## Metabolites in aerial tissue of wild-type Arabidopsis thaliana Wassilewskija seedlings grown on agar plates

Wild-type Arabidopsis thaliana seedlings of the Wassilewskija accession were grown for 12 days under continuous light on sterile Murashige and Skoog agar with a little sucrose. Their aerial parts were cut, frozen in liquid nitrogen and extracted with cold isopropanol, acetonitrile and water. Polar metabolites were derivatized and measured by gas chromatography with time-of-flight mass spectrometry. These plants were the unwounded controls in an experiment on the wound response.

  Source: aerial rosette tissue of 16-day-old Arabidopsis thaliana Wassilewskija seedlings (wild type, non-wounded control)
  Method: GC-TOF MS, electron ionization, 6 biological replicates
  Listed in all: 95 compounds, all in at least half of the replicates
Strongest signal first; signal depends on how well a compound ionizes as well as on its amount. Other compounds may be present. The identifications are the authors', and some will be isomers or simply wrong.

Glutamine; Oxalic acid; Pyroglutamic acid; Serine; Proline; Glycine; Phosphoric acid; Glutamic acid; Fumaric acid; myo-Inositol; Asparagine; Fructose; Dehydroascorbic acid; Aspartic acid; Sucrose; Alanine; Galactinol; Glucose; Putrescine; Lactic acid; Erythronic acid; Threonine; Glucose 1-phosphate; Glycerol 3-phosphate.
Malic acid; Succinic acid; Valine; Tyramine; Arginine or Ornithine; Pelargonic acid; Xylose; Ornithine; Stearic acid; Shikimic acid; N-Acetylhexosamine; Phytol; Glyceric acid; N-Acetylmannosamine; Lauric acid; Threonic acid; Leucine; beta-Cyanoalanine; Raffinose; Glucose 6-phosphate; Citric acid; beta-Alanine; Palmitic acid; Isoleucine.
Capric acid; Galactonic acid; Fructose 6-phosphate; Phenylalanine; Tyrosine; Methionine; Phosphoethanolamine; Methionine sulfoxide; Citrulline; Glycolic acid; Lyxitol; Linolenic acid; Agmatine; Tryptophan; AMP; 5-Hydroxynorvaline; Inositol 4-phosphate; cis-Sinapic acid; Xylitol; Xylonic acid; Adipic acid; 2-Oxoglutaric acid; Arabinose; 1,2,4-Benzenetriol.
3-Phosphoglyceric acid; Pyrogallol; Mannonic acid; Galactose 6-phosphate; Melibiose; Ribitol; Glucoheptulose; Inulobiose; Nicotinic acid; 2-Hydroxyvaleric acid; MG 16:0; Gentiobiose; Glycerol 2-phosphate; Trehalose; Ascorbic acid; MG 18:0; Myristic acid; Maltose; Spermidine; Adenosine; Linoleic acid; Idonic acid; Gluconic acid.

Glutamine leads the list, followed by oxalic and pyroglutamic acids and then serine, proline and glycine, which fits photorespiring, nitrogen-rich young leaves. Pyroglutamic acid forms partly from glutamine and glutamate cyclizing during derivatization, so its high rank overstates its true level in the tissue. Ascorbate is recovered mostly as dehydroascorbic acid, which probably reflects oxidation during processing.